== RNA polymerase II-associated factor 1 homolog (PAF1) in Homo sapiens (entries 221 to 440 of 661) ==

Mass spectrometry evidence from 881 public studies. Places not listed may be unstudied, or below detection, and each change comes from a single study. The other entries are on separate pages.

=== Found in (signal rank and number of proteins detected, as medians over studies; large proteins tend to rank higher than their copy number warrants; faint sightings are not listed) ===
* HEL cells [rank 2000 of 5500 (1 study)]
* OCI-AML5 cells [rank 2000 of 5900 (1 study)]
* granulosa cells [rank 1900 of 5200 (2 studies)]
* hTERT RPE-1 cells [rank 2200 of 7100 (3 studies, 1700 to 2300)]
* SK-MEL-239 cells [rank 1800 of 4700 (1 study)]
* MDA-MB-231 cells [rank 1900 of 4900 (31 studies, middle half 1600 to 2300)]
* 143B cells [rank 1800 of 4500 (1 study)]
* DU145 cells [rank 2100 of 6200 (2 studies)]
* glioma stem cells [rank 2200 of 7000 (3 studies, 1300 to 2300)]
* LS174T cells [rank 1800 of 4700 (2 studies, 1700 to 2000)]
* NCI-H2030 cells [rank 2200 of 6500 (2 studies, 1800 to 2500)]
* Caco-2 cells [rank 1900 of 5200 (5 studies, 1300 to 3000)]
* tumor [rank 2100 of 6200 (1 study)]
* cerebral organoids [rank 2200 of 6500 (6 studies, 1700 to 3300)]
* JeKo-1 cells [rank 2000 of 5500 (1 study)]
* iPSC-derived retinal pigment epithelium [rank 2300 of 7600 (1 study)]
* HFFF-TERT fibroblasts (Homo sapiens with human cytomegalovirus) [rank 2100 of 5800 (1 study)]
* monocytes [rank 1700 of 3900 (1 study)]
* HepG2 cells [rank 2100 of 6000 (20 studies, middle half 1900 to 2400)]
* MOLM-13 cells [rank 2100 of 5800 (3 studies, 1000 to 2200)]
* MNT-1 cells [rank 2100 of 5800 (2 studies, 1700 to 2400)]
* ERα-CALUX cells [rank 1900 of 4700 (1 study)]
* blood neutrophils [rank 1700 of 4100 (3 studies, 260 to 3000)]
* PSN1 cells [rank 2600 of 8900 (1 study)]
* iPS cells [rank 1700 of 3800 (4 studies, 1500 to 1900)]
* mobilized peripheral blood CD34+ cells [rank 2500 of 8300 (1 study)]
* IGROV1 cells [rank 2000 of 5200 (1 study)]
* imBMEP-A cells [rank 1600 of 3500 (1 study)]
* MRC-5 cells (Homo sapiens with Simian adenovirus Y25 with Severe acute respiratory syndrome coronavirus 2) [rank 2100 of 5900 (1 study)]
* SK-OV-3 cells [rank 1700 of 3900 (3 studies, 980 to 2600)]
* SK-N-SH cells (Homo sapiens with Severe acute respiratory syndrome coronavirus 2) [rank 1900 of 4600 (1 study)]
* SeAx cells [rank 1600 of 3500 (1 study)]
* BJ-5ta cells [rank 2200 of 6400 (1 study)]
* articular chondrocytes [rank 2400 of 7200 (1 study)]
* MEG-01 cells [rank 2400 of 7300 (2 studies, 1800 to 3000)]
* RD cells [rank 2500 of 7700 (2 studies, 2400 to 2500)]
* Hs 578T cells [rank 2100 of 5600 (2 studies, 1000 to 3100)]
* iPSC-derived cardiomyocytes [rank 2200 of 6100 (6 studies, 1400 to 4300)]
* pancreatic cancer cells [rank 2200 of 6300 (3 studies, 1500 to 2900)]
* SW620 cells [rank 2300 of 6700 (4 studies, 1700 to 3000)]
* COR-L24 cells [rank 2600 of 8500 (1 study)]
* HSMM-C3 cells [rank 1800 of 4100 (1 study)]
* PNT1A cells [rank 2000 of 5300 (1 study)]
* fibroblasts (Homo sapiens with Murine respirovirus) [rank 2400 of 7300 (1 study)]
* MKL-1 cells (Homo sapiens with Merkel cell polyomavirus) [rank 1800 of 3900 (1 study)]
* fibroblasts (Homo sapiens with human cytomegalovirus) [rank 2300 of 6600 (1 study)]
* Caco-2 cells (Homo sapiens with Severe acute respiratory syndrome coronavirus 2) [rank 2000 of 5100 (4 studies, 1100 to 2200)]
* Ramos cells [rank 2300 of 6600 (3 studies, 1500 to 2500)]
* kidney tubular epithelial cells [rank 2700 of 9200 (1 study)]
* cultured cancer cells [rank 2600 of 8300 (1 study)]
* cardiac microtissue [rank 1700 of 3300 (1 study)]
* SD-1 cells [rank 2200 of 5700 (1 study)]
* MelJuSo cells [rank 2000 of 5000 (2 studies, 1900 to 2200)]
* ventricular zone [rank 1500 of 2600 (1 study)]
* luminal progenitor cells [rank 2200 of 5800 (1 study)]
* pericytes [rank 2300 of 6500 (1 study)]
* osteoblasts [rank 2400 of 7100 (1 study)]
* NB4 cells [rank 2000 of 4900 (2 studies, 1900 to 2100)]
* H460 cells [rank 2000 of 4800 (2 studies, 1600 to 2400)]
* Patu-T cells [rank 1500 of 2800 (1 study)]
* ML-2 cells [rank 2200 of 5800 (1 study)]
* OVCAR-8 cells [rank 2300 of 6300 (2 studies, 1300 to 3300)]
* A549-ACE2 cells (Homo sapiens with Severe acute respiratory syndrome coronavirus 2) [rank 2200 of 5700 (3 studies, 1300 to 2700)]
* SK-N-SH cells [rank 1700 of 3300 (1 study)]
* EOL-1 cells [rank 2200 of 5900 (1 study)]
* SUM159PT cells [rank 2200 of 5600 (5 studies, 760 to 3100)]
* QBI-293 cells [rank 2400 of 7000 (1 study)]
* PLB-985 cells [rank 2200 of 5900 (1 study)]
* T47D cells [rank 2000 of 4800 (7 studies, 760 to 2900)]
* lung [rank 2800 of 8800 (3 studies, 2300 to 3100)]
* HK-2 cells [rank 2000 of 4600 (2 studies, 1800 to 2200)]
* H441 cells [rank 2600 of 7600 (3 studies, 2000 to 2800)]
* SK-N-BE(2) cells [rank 2400 of 6600 (2 studies, 2100 to 2700)]
* SKOV3-IP1 cells [rank 2400 of 6300 (1 study)]
* CD4+CCR6+ T cells [rank 2100 of 5000 (1 study)]
* trophoblast stem cells [rank 2100 of 5200 (2 studies, 1300 to 3000)]
* HFFF-TERT fibroblasts [rank 2500 of 6900 (2 studies, 2000 to 2900)]
* T2 cells [rank 2000 of 4700 (1 study)]
* UM-UC-3 cells [rank 1900 of 4100 (2 studies, 1500 to 2400)]
* HD-MB03 cells [rank 2000 of 4300 (2 studies, 1700 to 2200)]
* RD cells (Homo sapiens with Enterovirus A71) [rank 1500 of 2600 (1 study)]
* OVSAHO cells [rank 2100 of 5000 (1 study)]
* MDA-MB-468 cells [rank 2400 of 6200 (4 studies, 1600 to 2800)]
* teratoma [rank 1800 of 3400 (1 study)]
* trophectoderm-like cells [rank 2800 of 8600 (1 study)]
* PL-21 cells [rank 2300 of 5700 (1 study)]
* A549-ACE2 cells [rank 2300 of 5700 (3 studies, 960 to 2700)]
* acute myeloid leukemia cells [rank 2000 of 4300 (1 study)]
* iPSC-derived astrocytes [rank 2500 of 6800 (4 studies, 2000 to 3300)]
* iPSC-derived cardiac cells [rank 2500 of 6800 (1 study)]
* EA.hy926 cells [rank 2700 of 7900 (2 studies, 1900 to 3500)]
* mammary epithelial and breast cancer cell lines [rank 2000 of 4300 (1 study)]
* PANC-1 and stellate cell co-culture [rank 1400 of 2200 (1 study)]
* pancreatic duct-like organoids [rank 2200 of 5200 (2 studies, 1700 to 2700)]
* HL-60 cells [rank 2300 of 5500 (4 studies, 1900 to 2600)]
* induced hepatocytes [rank 2300 of 5900 (1 study)]
* SW1990 cells [rank 2600 of 7000 (1 study)]
* OV231 cells [rank 2600 of 7200 (1 study)]
* skin-derived mast cells [rank 2000 of 4100 (1 study)]
* SK-N-BE(2) cells (Homo sapiens with Human alphaherpesvirus 3) [rank 2300 of 5600 (1 study)]
* LOUCY cells [rank 1900 of 3600 (1 study)]
* HUVEC [rank 2700 of 7500 (4 studies, 2000 to 3500)]
* SK-N-SH cells (Homo sapiens with West Nile virus) [rank 1700 of 3200 (1 study)]
* 1411H cells [rank 1400 of 2100 (1 study)]
* SUP-T1 cells [rank 1600 of 2700 (2 studies)]
* OMM2.3 cells [rank 1800 of 3300 (1 study)]
* BT12 cells [rank 1500 of 2400 (1 study)]
* U2OS cells [rank 2500 of 6700 (11 studies, middle half 1800 to 3000)]
* urothelial tumor cells [rank 1900 of 3700 (1 study)]
* astrocytes (Homo sapiens with Human immunodeficiency virus 1 with Severe acute respiratory syndrome coronavirus 2) [rank 2300 of 5600 (1 study)]
* ES-2 cells [rank 2200 of 4800 (1 study)]
* SW480 cells [rank 2600 of 6900 (7 studies, 1000 to 2900)]
* SEM cells [rank 2800 of 8100 (1 study)]
* lentoid bodies [rank 2900 of 8700 (1 study)]
* VCaP cells [rank 2500 of 6300 (2 studies, 2400 to 2600)]
* OCI-AML3 cells [rank 2200 of 5100 (2 studies, 2100 to 2400)]
* T cells [rank 2000 of 3900 (6 studies, 1600 to 2300)]
* GSC456 glioblastoma stem cells [rank 2700 of 7000 (1 study)]
* HEK293A cells [rank 2100 of 4400 (1 study)]
* OE33 cells [rank 2300 of 5500 (1 study)]
* AML cells [rank 2400 of 5800 (4 studies, 1700 to 2500)]
* DKFZ-BT66 cells [rank 2400 of 5700 (1 study)]
* NCI-H1975 cells [rank 2800 of 7900 (1 study)]
* KARPAS-45 cells [rank 1800 of 3400 (1 study)]
* Ewing sarcoma cells [rank 2700 of 7300 (1 study)]
* D283 Med cells [rank 3100 of 9600 (1 study)]
* A431/CCKBR cells [rank 1900 of 3500 (1 study)]
* HFFF-TERT fibroblasts (Homo sapiens with Vaccinia virus) [rank 2700 of 6900 (2 studies, 2200 to 3100)]
* retinal pigment epithelium [rank 2700 of 7100 (1 study)]
* SK-N-SH cells (Homo sapiens with Japanese encephalitis virus) [rank 1800 of 3200 (1 study)]
* MCF10A cells [rank 2700 of 7200 (5 studies, 2200 to 3000)]
* dermal fibroblasts [rank 2500 of 5900 (5 studies, 1800 to 4200)]
* SK-N-BE(2)-C cells [rank 2200 of 4700 (1 study)]
* 92-1 cells [rank 1800 of 2900 (1 study)]
* AGS cells [rank 2300 of 5300 (3 studies, 1100 to 2800)]
* keratinocytes [rank 2200 of 4600 (2 studies, 1800 to 2500)]
* GAMG cells [rank 2700 of 7000 (2 studies, 2500 to 2900)]
* adrenal gland [rank 2700 of 6900 (2 studies, 2300 to 3100)]
* KURAMOCHI cells [rank 2300 of 5100 (1 study)]
* BT-549 cells [rank 2700 of 7000 (3 studies, 1100 to 3200)]
* THP-1 macrophages [rank 2400 of 5500 (5 studies, 1800 to 3400)]
* DLD-1 cells [rank 2400 of 5600 (6 studies, 1300 to 3300)]
* medulloblastoma tumor [rank 3000 of 8300 (1 study)]
* RH36 cells [rank 2100 of 4300 (1 study)]
* fibroblasts [rank 2700 of 6800 (5 studies, 1900 to 3100)]
* cortical plate [rank 1700 of 2600 (1 study)]
* PC-3 cells [rank 2800 of 7200 (6 studies, 1300 to 3800)]
* urothelial tumoroids [rank 2000 of 3800 (1 study)]
* CD34+ hematopoietic stem/progenitor cells [rank 2800 of 7000 (1 study)]
* iPSC-derived cardiomyocyte differentiation culture [rank 2200 of 4400 (1 study)]
* ChiPS4 cells [rank 2100 of 3900 (1 study)]
* Expi293F cells [rank 1900 of 3400 (1 study)]
* MRC-5 cells [rank 2300 of 4700 (2 studies, 2200 to 2400)]
* aortic endothelial cells [rank 3100 of 8600 (1 study)]
* CCRF-CEM cells [rank 2000 of 3600 (1 study)]
* memory T cells [rank 2500 of 5500 (1 study)]
* astrocytes (Homo sapiens with Severe acute respiratory syndrome coronavirus 2) [rank 2500 of 5600 (1 study)]
* lung adenocarcinoma cells [rank 2800 of 7100 (2 studies, 1600 to 4000)]
* CD34+ bone marrow cells [rank 2200 of 4100 (1 study)]
* SW48 cells [rank 2000 of 3400 (1 study)]
* tonsil [rank 2400 of 5000 (1 study)]
* umbilical vein endothelial cells [rank 2600 of 5900 (3 studies, 920 to 3400)]
* differentiated neural progenitor cells [rank 2600 of 5900 (1 study)]
* KM12SM cells [rank 2800 of 6700 (1 study)]
* NT2-D1 cells [rank 2400 of 4800 (1 study)]
* breast [rank 2800 of 6600 (2 studies, 2300 to 3200)]
* ME-1 cells [rank 2600 of 5800 (1 study)]
* iPSC-derived podocytes [rank 2000 of 3400 (1 study)]
* PEER cells [rank 2000 of 3400 (1 study)]
* HUVEC-CS cells [rank 2600 of 5900 (1 study)]
* neural stem cell spheroids [rank 1800 of 2600 (1 study)]
* LS1034 cells [rank 3100 of 7900 (1 study)]
* colorectal adenoma [rank 2500 of 5200 (2 studies, 2200 to 2800)]
* NCI-H838 cells [rank 1900 of 3100 (1 study)]
* peripheral blood leukocytes [rank 2200 of 4100 (1 study)]
* iPSC-derived microglia [rank 2800 of 6700 (2 studies, 2300 to 3400)]
* brain endothelial cells [rank 3200 of 8500 (1 study)]
* BT-474 cells [rank 2600 of 5800 (4 studies, 890 to 3300)]
* brain microvascular endothelial cells [rank 2500 of 5300 (3 studies, 2200 to 3100)]
* CD4+ CAR-T cells [rank 2500 of 5100 (1 study)]
* breast tumor [rank 2400 of 4900 (3 studies, 1700 to 4000)]
* SQ20B cells [rank 2000 of 3200 (1 study)]
* MOLT-16 cells [rank 2000 of 3400 (1 study)]
* HPB-ALL cells [rank 2000 of 3200 (1 study)]
* aortic smooth muscle cells [rank 2500 of 5300 (1 study)]
* skin fibroblasts [rank 2500 of 5000 (4 studies, 2200 to 3000)]
* WPMY-1 cells [rank 1900 of 3100 (1 study)]
* trophectoderm stem cells [rank 1900 of 3000 (1 study)]
* THP-1 cells (Homo sapiens with Semliki Forest virus) [rank 2500 of 4900 (1 study)]
* HSB-2 cells [rank 2000 of 3300 (1 study)]
* DKFZ-BT40 cells [rank 2700 of 5600 (1 study)]
* JSQ-3 cells [rank 2000 of 3300 (1 study)]
* diffuse intrinsic pontine glioma cells [rank 2000 of 3300 (1 study)]
* Huh-7 Lunet cells [rank 1800 of 2700 (1 study)]
* mesenchymal stem cells [rank 3000 of 7200 (2 studies, 2700 to 3300)]
* RPE-1 cells [rank 2400 of 4600 (1 study)]
* iPSC-derived astrocytes (Homo sapiens with JC polyomavirus) [rank 3100 of 7600 (1 study)]
* CaOV3 cells [rank 2500 of 5000 (1 study)]
* OECM-1 cells [rank 2900 of 6700 (1 study)]
* CHME3 cells [rank 2200 of 3800 (1 study)]
* bone marrow stromal stem cells [rank 2200 of 3700 (1 study)]
* iPSC-derived cortical neurons [rank 2700 of 5500 (2 studies, 2600 to 2700)]
* UPMD2 cells [rank 2000 of 3200 (1 study)]
* KM12C cells [rank 3000 of 6800 (1 study)]
* iPSC-derived myoblasts [rank 2700 of 5700 (1 study)]
* MFM223 and MDA-MB-231 cells [rank 3000 of 6900 (1 study)]
* A549-ACE2 cells (Homo sapiens with Severe acute respiratory syndrome-related coronavirus) [rank 2700 of 5700 (1 study)]
* MDA-MB-231-LM2 cells [rank 2700 of 5600 (1 study)]
* U251 cells [rank 2700 of 5400 (3 studies, 2200 to 3100)]
* coronary artery smooth muscle cells [rank 2300 of 4000 (1 study)]
* CD8+ T cell clones [rank 2000 of 2800 (1 study)]
* kidney endothelial cells [rank 3400 of 8500 (1 study)]
* IMR-32 cells [rank 2100 of 3200 (1 study)]
* OMM2.5 cells [rank 2100 of 3400 (1 study)]
* chronic lymphocytic leukemia cells [rank 2400 of 4000 (2 studies, 2200 to 2500)]
* PEO1 cells [rank 2900 of 6300 (1 study)]
* astrocytes [rank 2600 of 4800 (2 studies, 2300 to 2800)]
* HepAD38 cells [rank 2500 of 4400 (1 study)]
* ALL-SIL cells [rank 2100 of 3300 (1 study)]
* lung endothelial cells [rank 3400 of 8500 (1 study)]